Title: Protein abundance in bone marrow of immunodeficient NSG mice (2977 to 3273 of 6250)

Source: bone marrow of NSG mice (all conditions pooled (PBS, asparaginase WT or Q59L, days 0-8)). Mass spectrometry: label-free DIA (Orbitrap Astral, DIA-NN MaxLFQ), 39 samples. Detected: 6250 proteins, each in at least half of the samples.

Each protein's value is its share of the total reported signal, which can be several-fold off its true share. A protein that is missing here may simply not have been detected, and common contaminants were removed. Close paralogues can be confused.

* Pde6d – Retinal rod rhodopsin-sensitive cGMP 3',5'-cyclic phosphodiesterase subunit delta: 42 ppm
* Bcl10 – B-cell lymphoma/leukemia 10: 42 ppm
* Hcfc2 – Host cell factor 2: 42 ppm
* Lyar – Cell growth-regulating nucleolar protein: 42 ppm
* Snx18 – Sorting nexin-18: 42 ppm
* Septin5 – Septin-5: 42 ppm
* Rab8a – Ras-related protein Rab-8A: 42 ppm
* Tbc1d15 – TBC1 domain family member 15: 42 ppm
* Kiaa2013 – Uncharacterized protein KIAA2013: 42 ppm
* Ralgapb – Ral GTPase-activating protein subunit beta: 42 ppm
* Cd2bp2 – CD2 antigen cytoplasmic tail-binding protein 2: 42 ppm
* Fxr2 – RNA-binding protein FXR2: 42 ppm
* Map4k1 – Mitogen-activated protein kinase kinase kinase kinase 1: 42 ppm
* Ap5b1 – AP-5 complex subunit beta-1: 42 ppm
* Ppt1 – Palmitoyl-protein thioesterase 1: 42 ppm
* Nolc1 – Nucleolar and coiled-body phosphoprotein 1: 42 ppm
* Snrk – SNF-related serine/threonine-protein kinase: 42 ppm
* Tpmt – Thiopurine S-methyltransferase: 42 ppm
* Pcnt – Pericentrin: 42 ppm
* Mtor – Serine/threonine-protein kinase mTOR: 42 ppm
* Mrpl44 – Large ribosomal subunit protein mL44: 42 ppm
* Dnajc8 – DnaJ homolog subfamily C member 8: 42 ppm
* Hspa1b/Hspa1a – Heat shock 70 kDa protein 1B: 42 ppm
* Mpdu1 – Mannose-P-dolichol utilization defect 1 protein: 42 ppm
* Tbc1d17 – TBC1 domain family member 17: 42 ppm
* Tmem126a – Transmembrane protein 126A: 42 ppm
* Rbm10 – RNA-binding protein 10: 42 ppm
* Nploc4 – Nuclear protein localization protein 4 homolog: 42 ppm
* Cstf2 – Cleavage stimulation factor subunit 2: 42 ppm
* Isoc2a – Isochorismatase domain-containing protein 2A: 42 ppm
* Ap4m1 – AP-4 complex subunit mu-1: 42 ppm
* Dennd4b – DENN domain-containing protein 4B: 42 ppm
* Mapk9 – Mitogen-activated protein kinase 9: 42 ppm
* Clec1b – C-type lectin domain family 1 member B: 42 ppm
* Dhx16 – Pre-mRNA-splicing factor ATP-dependent RNA helicase DHX16: 42 ppm
* Arih1 – E3 ubiquitin-protein ligase ARIH1: 42 ppm
* Ppm1h – Protein phosphatase 1H: 42 ppm
* Fap – Prolyl endopeptidase FAP: 42 ppm
* Ddt – D-dopachrome decarboxylase: 42 ppm
* Myh10 – Myosin-10: 42 ppm
* Cnnm4 – Metal transporter CNNM4: 42 ppm
* Lpcat4 – Lysophospholipid acyltransferase LPCAT4: 42 ppm
* Tmod1 – Tropomodulin-1: 42 ppm
* Sell – L-selectin: 41 ppm
* Brd4 – Bromodomain-containing protein 4: 41 ppm
* Irak3 – Interleukin-1 receptor-associated kinase 3: 41 ppm
* Scyl2 – SCY1-like protein 2: 41 ppm
* Exosc9 – Exosome complex component RRP45: 41 ppm
* Apoo – MICOS complex subunit Mic26: 41 ppm
* Ppcs – Phosphopantothenate--cysteine ligase: 41 ppm
* Itga5 – Integrin alpha-5: 41 ppm
* Dok2 – Docking protein 2: 41 ppm
* Fbp1 – Fructose-1,6-bisphosphatase 1: 41 ppm
* Tbl2 – Transducin beta-like protein 2: 41 ppm
* Iscu – Iron-sulfur cluster assembly enzyme ISCU: 41 ppm
* Tspan8 – Tetraspanin-8: 41 ppm
* Srrm1 – Serine/arginine repetitive matrix protein 1: 41 ppm
* Irf3 – Interferon regulatory factor 3: 41 ppm
* Dpp9 – Dipeptidyl peptidase 9: 41 ppm
* Grk6 – G protein-coupled receptor kinase 6: 41 ppm
* Acad10 – Acyl-CoA dehydrogenase family member 10: 41 ppm
* Inf2 – Inverted formin-2: 41 ppm
* Gvin1 – Interferon-induced very large GTPase 1: 41 ppm
* Ptk2b – Protein-tyrosine kinase 2-beta: 41 ppm
* Slc27a4 – Long-chain fatty acid transport protein 4: 41 ppm
* Xkr4 – XK-related protein 4: 41 ppm
* Ltn1 – E3 ubiquitin-protein ligase listerin: 41 ppm
* Safb – Scaffold attachment factor B1: 41 ppm
* Mix23 – Protein MIX23: 41 ppm
* Cand2 – Cullin-associated NEDD8-dissociated protein 2: 41 ppm
* Nid1 – Nidogen-1: 41 ppm
* Gnl2 – Nucleolar GTP-binding protein 2: 41 ppm
* Gss – Glutathione synthetase: 41 ppm
* Ybx1 – Y-box-binding protein 1: 41 ppm
* Abhd16a – Phosphatidylserine lipase ABHD16A: 41 ppm
* Lnpk – Endoplasmic reticulum junction formation protein lunapark: 41 ppm
* Jak1 – Tyrosine-protein kinase JAK1: 41 ppm
* Adgre1 – Adhesion G protein-coupled receptor E1: 41 ppm
* Ganc – Neutral alpha-glucosidase C: 41 ppm
* Plrg1 – Pleiotropic regulator 1: 41 ppm
* Aifm2 – Ferroptosis suppressor protein 1: 41 ppm
* Mrps27 – Small ribosomal subunit protein mS27: 41 ppm
* Dock1 – Dedicator of cytokinesis protein 1: 41 ppm
* Arhgap30 – Rho GTPase-activating protein 30: 41 ppm
* Cdc27 – Cell division cycle protein 27 homolog: 41 ppm
* Slc12a2 – Solute carrier family 12 member 2: 41 ppm
* Mknk1 – MAP kinase-interacting serine/threonine-protein kinase 1: 41 ppm
* Sorbs2 – Sorbin and SH3 domain-containing protein 2: 41 ppm
* Gbp2 – Guanylate-binding protein 2: 41 ppm
* Agfg2 – Arf-GAP domain and FG repeat-containing protein 2: 41 ppm
* Mroh1 – Maestro heat-like repeat-containing protein family member 1: 41 ppm
* H1-0 – Histone H1.0: 41 ppm
* Hgh1 – Protein HGH1 homolog: 41 ppm
* Serpinf1 – Pigment epithelium-derived factor: 41 ppm
* Serpina3i – Serine (or cysteine) peptidase inhibitor, clade A, member 3I: 41 ppm
* Slc14a1 – Urea transporter 1: 41 ppm
* Gbp9 – Guanylate-binding protein 9: 41 ppm
* Trim56 – E3 ubiquitin-protein ligase TRIM56: 41 ppm
* Ogfr – Opioid growth factor receptor: 41 ppm
* Aamdc – Mth938 domain-containing protein: 41 ppm
* Vps16 – Vacuolar protein sorting-associated protein 16 homolog: 41 ppm
* Slc33a1 – Acetyl-coenzyme A transporter 1: 41 ppm
* Wdr6 – tRNA (34-2'-O)-methyltransferase regulator WDR6: 41 ppm
* Mrps25 – Small ribosomal subunit protein mS25: 41 ppm
* Epn1 – Epsin-1: 41 ppm
* Dtd2 – D-aminoacyl-tRNA deacylase 2: 41 ppm
* Ptrhd1 – Putative peptidyl-tRNA hydrolase PTRHD1: 41 ppm
* Smarca2 – SWI/SNF-related matrix-associated actin-dependent regulator of chromatin subfamily A member 2: 41 ppm
* Med24 – Mediator of RNA polymerase II transcription subunit 24: 40 ppm
* Tbc1d23 – TBC1 domain family member 23: 40 ppm
* Afg3l1 – Mitochondrial inner membrane m-AAA protease component AFG3L1: 40 ppm
* LRWD1 – Leucine-rich repeat and WD repeat-containing protein 1: 40 ppm
* Ppig – Peptidyl-prolyl cis-trans isomerase G: 40 ppm
* Bsdc1 – BSD domain-containing protein 1: 40 ppm
* Ppp1r12c – Protein phosphatase 1 regulatory subunit 12C: 40 ppm
* Tmed3 – Transmembrane emp24 domain-containing protein 3: 40 ppm
* Mrpl39 – Large ribosomal subunit protein mL39: 40 ppm
* Akap1 – A-kinase anchor protein 1, mitochondrial: 40 ppm
* Ackr1 – Atypical chemokine receptor 1: 40 ppm
* Rbbp5 – Retinoblastoma-binding protein 5: 40 ppm
* Zfyve19 – Abscission/NoCut checkpoint regulator: 40 ppm
* Reep5 – Receptor expression-enhancing protein 5: 40 ppm
* Stag1 – Cohesin subunit SA-1: 40 ppm
* Tra2b – Transformer-2 protein homolog beta: 40 ppm
* Aldh7a1 – Alpha-aminoadipic semialdehyde dehydrogenase: 40 ppm
* Sntb1 – Beta-1-syntrophin: 40 ppm
* Parg – Poly(ADP-ribose) glycohydrolase: 40 ppm
* Gabarapl2 – Gamma-aminobutyric acid receptor-associated protein-like 2: 40 ppm
* Nhlrc3 – NHL repeat-containing protein 3: 40 ppm
* Hacd2 – Very-long-chain (3R)-3-hydroxyacyl-CoA dehydratase 2: 40 ppm
* Ap1s2 – AP-1 complex subunit sigma-2: 40 ppm
* Akap13 – A-kinase anchor protein 13: 40 ppm
* Lama3 – Laminin subunit alpha-3: 40 ppm
* Dnaaf10 – Dynein axonemal assembly factor 10: 40 ppm
* Pfkfb3 – 6-phosphofructo-2-kinase/fructose-2,6-biphosphatase 3: 40 ppm
* Arhgap15 – Rho GTPase-activating protein 15: 40 ppm
* Dcakd – Dephospho-CoA kinase domain-containing protein: 40 ppm
* Pdcd5 – Programmed cell death protein 5: 40 ppm
* Timm13 – Mitochondrial import inner membrane translocase subunit Tim13: 40 ppm
* Dnajc7 – DnaJ homolog subfamily C member 7: 40 ppm
* Wdr37 – WD repeat-containing protein 37: 40 ppm
* Pigk – GPI-anchor transamidase: 40 ppm
* Trappc4 – Trafficking protein particle complex subunit 4: 40 ppm
* Ppp1r9b – Neurabin-2: 40 ppm
* Myo6 – Unconventional myosin-VI: 40 ppm
* Cfi – Complement factor I: 40 ppm
* Psmd10 – 26S proteasome non-ATPase regulatory subunit 10: 40 ppm
* Snca – Alpha-synuclein: 40 ppm
* Gtf2b – Transcription initiation factor IIB: 40 ppm
* Rras – Ras-related protein R-Ras: 40 ppm
* Sec61g – Protein transport protein Sec61 subunit gamma: 40 ppm
* Bltp1 – Bridge-like lipid transfer protein family member 1: 40 ppm
* Plaur – Urokinase plasminogen activator surface receptor: 40 ppm
* Bcas2 – Pre-mRNA-splicing factor SPF27: 40 ppm
* Pgs1 – CDP-diacylglycerol--glycerol-3-phosphate 3-phosphatidyltransferase, mitochondrial: 40 ppm
* Pon1 – Serum paraoxonase/arylesterase 1: 40 ppm
* Pnpla8 – Calcium-independent phospholipase A2-gamma: 40 ppm
* Syne3 – Nesprin-3: 40 ppm
* Smarce1 – SWI/SNF-related matrix-associated actin-dependent regulator of chromatin subfamily E member 1: 40 ppm
* Pdxdc1 – Pyridoxal-dependent decarboxylase domain-containing protein 1: 40 ppm
* Cr1l – Complement component receptor 1-like protein: 40 ppm
* Vps51 – Vacuolar protein sorting-associated protein 51 homolog: 40 ppm
* Spag9 – C-Jun-amino-terminal kinase-interacting protein 4: 40 ppm
* Terf2 – Telomeric repeat-binding factor 2: 40 ppm
* Ubfd1 – Ubiquitin domain-containing protein UBFD1: 40 ppm
* Pik3r4 – Phosphoinositide 3-kinase regulatory subunit 4: 40 ppm
* Agpat3 – 1-acyl-sn-glycerol-3-phosphate acyltransferase gamma: 40 ppm
* Vps45 – Vacuolar protein sorting-associated protein 45: 40 ppm
* Cog5 – Conserved oligomeric Golgi complex subunit 5: 39 ppm
* Rassf2 – Ras association domain-containing protein 2: 39 ppm
* Dhx30 – ATP-dependent RNA helicase DHX30: 39 ppm
* Tsr1 – Pre-rRNA-processing protein TSR1 homolog: 39 ppm
* Ythdc2 – 3'-5' RNA helicase YTHDC2: 39 ppm
* Mrps23 – Small ribosomal subunit protein mS23: 39 ppm
* Nle1 – Notchless protein homolog 1: 39 ppm
* Rnf20 – E3 ubiquitin-protein ligase BRE1A: 39 ppm
* Gpc1 – Glypican-1: 39 ppm
* Tnfaip8l2 – Tumor necrosis factor alpha-induced protein 8-like protein 2: 39 ppm
* Nob1 – RNA-binding protein NOB1: 39 ppm
* Cfd – Complement factor D: 39 ppm
* Uba3 – NEDD8-activating enzyme E1 catalytic subunit: 39 ppm
* Ensa – Alpha-endosulfine: 39 ppm
* Mrps5 – Small ribosomal subunit protein uS5m: 39 ppm
* Cpn1 – Carboxypeptidase N catalytic chain: 39 ppm
* Pik3ap1 – Phosphoinositide 3-kinase adapter protein 1: 39 ppm
* Cip2a – Protein CIP2A: 39 ppm
* Enpep – Glutamyl aminopeptidase: 39 ppm
* Arhgap18 – Rho GTPase-activating protein 18: 39 ppm
* Thoc3 – THO complex subunit 3: 39 ppm
* Bicd2 – Protein bicaudal D homolog 2: 39 ppm
* Nme3 – Nucleoside diphosphate kinase 3: 39 ppm
* Plxnb2 – Plexin-B2: 39 ppm
* Gatad2a – Transcriptional repressor p66 alpha: 39 ppm
* Smad2 – Mothers against decapentaplegic homolog 2: 39 ppm
* Srgap2 – SLIT-ROBO Rho GTPase-activating protein 2: 39 ppm
* Lonp2 – Lon protease homolog 2, peroxisomal: 39 ppm
* Hpcal1 – Hippocalcin-like protein 1: 39 ppm
* Pfn2 – Profilin-2: 39 ppm
* Ints7 – Integrator complex subunit 7: 39 ppm
* Ntmt1 – N-terminal Xaa-Pro-Lys N-methyltransferase 1: 39 ppm
* Bdh1 – D-beta-hydroxybutyrate dehydrogenase, mitochondrial: 39 ppm
* Islr – Immunoglobulin superfamily containing leucine-rich repeat protein: 39 ppm
* Rpap3 – RNA polymerase II-associated protein 3: 39 ppm
* Fmnl3 – Formin-like protein 3: 39 ppm
* Tubgcp2 – Gamma-tubulin complex component 2: 39 ppm
* Nudt9 – ADP-ribose pyrophosphatase, mitochondrial: 39 ppm
* Gk – Glycerol kinase: 39 ppm
* Dglucy – D-glutamate cyclase, mitochondrial: 39 ppm
* Mgat1 – Alpha-1,3-mannosyl-glycoprotein 2-beta-N-acetylglucosaminyltransferase: 39 ppm
* Aplp2 – Amyloid beta precursor like protein 2: 39 ppm
* Spast – Spastin: 39 ppm
* Lmcd1 – LIM and cysteine-rich domains protein 1: 39 ppm
* Golph3l – Golgi phosphoprotein 3-like: 39 ppm
* Vav3 – Guanine nucleotide exchange factor VAV3: 39 ppm
* Bub1b – Mitotic checkpoint serine/threonine-protein kinase BUB1 beta: 39 ppm
* Ppp2r1b – Serine/threonine-protein phosphatase 2A 65 kDa regulatory subunit A beta isoform: 39 ppm
* Abcd1 – ATP-binding cassette sub-family D member 1: 39 ppm
* Sec16a – Protein transport protein Sec16A: 39 ppm
* Abraxas2 – BRISC complex subunit Abraxas 2: 39 ppm
* Exoc1 – Exocyst complex component 1: 39 ppm
* Q8C5K5 – Uncharacterized protein CXorf38 homolog: 39 ppm
* Tfip11 – Tuftelin-interacting protein 11: 39 ppm
* Nbas – Neuroblastoma amplified sequence: 39 ppm
* Ano10 – Anoctamin-10: 39 ppm
* Trmt6 – tRNA (adenine(58)-N(1))-methyltransferase non-catalytic subunit TRM6: 39 ppm
* Osbpl2 – Oxysterol-binding protein-related protein 2: 39 ppm
* Isca1 – Iron-sulfur cluster assembly 1 homolog, mitochondrial: 39 ppm
* Snw1 – SNW domain-containing protein 1: 39 ppm
* Las1l – Ribosomal biogenesis protein LAS1L: 39 ppm
* Tubgcp3 – Gamma-tubulin complex component 3: 38 ppm
* Tmed7 – Transmembrane emp24 domain-containing protein 7: 38 ppm
* Spart – Spartin: 38 ppm
* Chlsn – Cholesin: 38 ppm
* Anapc7 – Anaphase-promoting complex subunit 7: 38 ppm
* Cdc34 – Ubiquitin-conjugating enzyme E2 R1: 38 ppm
* Cbx5 – Chromobox protein homolog 5: 38 ppm
* Safb2 – Scaffold attachment factor B2: 38 ppm
* Trrap – Transformation/transcription domain-associated protein: 38 ppm
* Ccs – Copper chaperone for superoxide dismutase: 38 ppm
* Aspn – Asporin: 38 ppm
* Ddx18 – ATP-dependent RNA helicase DDX18: 38 ppm
* Nup37 – Nucleoporin Nup37: 38 ppm
* Trappc12 – Trafficking protein particle complex subunit 12: 38 ppm
* Vamp7 – Vesicle-associated membrane protein 7: 38 ppm
* Snx17 – Sorting nexin-17: 38 ppm
* Myh2 – Myosin-2: 38 ppm
* Ccdc88b – Coiled-coil domain-containing protein 88B: 38 ppm
* Mia3 – Transport and Golgi organization protein 1 homolog: 38 ppm
* Vps13a – Intermembrane lipid transfer protein VPS13A: 38 ppm
* Ddx27 – Probable ATP-dependent RNA helicase DDX27: 38 ppm
* Mccc1 – Methylcrotonoyl-CoA carboxylase subunit alpha, mitochondrial: 38 ppm
* Pals2 – Protein PALS2: 38 ppm
* Ammecr1 – Nuclear protein AMMECR1: 38 ppm
* Git1 – ARF GTPase-activating protein GIT1: 38 ppm
* Dohh – Deoxyhypusine hydroxylase: 38 ppm
* Commd7 – COMM domain-containing protein 7: 38 ppm
* Zdhhc13 – Palmitoyltransferase ZDHHC13: 38 ppm
* Ppp2r5c – Serine/threonine-protein phosphatase 2A 56 kDa regulatory subunit gamma isoform: 38 ppm
* Itga2 – Integrin alpha-2: 38 ppm
* Maob – Amine oxidase [flavin-containing] B: 38 ppm
* Atad2b – ATPase family, AAA domain containing 2B: 38 ppm
* Clasp1 – CLIP-associating protein 1: 38 ppm
* Cbx1 – Chromobox protein homolog 1: 38 ppm
* Brk1 – Protein BRICK1: 38 ppm
* Itga1 – Integrin alpha-1: 38 ppm
* Fgd3 – FYVE, RhoGEF and PH domain-containing protein 3: 38 ppm
* Dpp8 – Dipeptidyl peptidase 8: 38 ppm
* Timeless – Protein timeless homolog: 38 ppm
* Acox1 – Peroxisomal acyl-coenzyme A oxidase 1: 38 ppm
* Uck2 – Uridine-cytidine kinase 2: 38 ppm
* Pus10 – tRNA pseudouridine synthase Pus10: 38 ppm
* Dennd4c – DENN domain-containing protein 4C: 38 ppm
* Riok3 – Serine/threonine-protein kinase RIO3: 38 ppm
* Top3b – DNA topoisomerase 3-beta-1: 38 ppm
* Trpv2 – Transient receptor potential cation channel subfamily V member 2: 38 ppm
* Ssna1 – Microtubule nucleation factor SSNA1: 38 ppm
* Mlycd – Malonyl-CoA decarboxylase, mitochondrial: 38 ppm
* Strip1 – Striatin-interacting protein 1: 38 ppm
* Pir – Pirin: 38 ppm
* Helb – DNA helicase B: 38 ppm
* Dock5 – Dedicator of cytokinesis protein 5: 38 ppm
* Amfr – E3 ubiquitin-protein ligase AMFR: 38 ppm
* Pcif1 – mRNA (2'-O-methyladenosine-N(6)-)-methyltransferase: 38 ppm
* Lrrc8a – Volume-regulated anion channel subunit LRRC8A: 38 ppm
* Zc3h15 – Zinc finger CCCH domain-containing protein 15: 38 ppm
* Stau1 – Double-stranded RNA-binding protein Staufen homolog 1: 37 ppm
* Ints9 – Integrator complex subunit 9: 37 ppm
* Nae1 – NEDD8-activating enzyme E1 regulatory subunit: 37 ppm
* Hells – Lymphocyte-specific helicase: 37 ppm
* Ppil3 – Peptidyl-prolyl cis-trans isomerase-like 3: 37 ppm
* Dus3l – tRNA-dihydrouridine(47) synthase [NAD(P)(+)]-like: 37 ppm
* Nudt16 – U8 snoRNA-decapping enzyme: 37 ppm
* Bcam – Basal cell adhesion molecule: 37 ppm
* Hhatl – Protein-cysteine N-palmitoyltransferase HHAT-like protein: 37 ppm
* C6 – Complement component C6: 37 ppm
* Golga7 – Golgin subfamily A member 7: 37 ppm
* Stx18 – Syntaxin-18: 37 ppm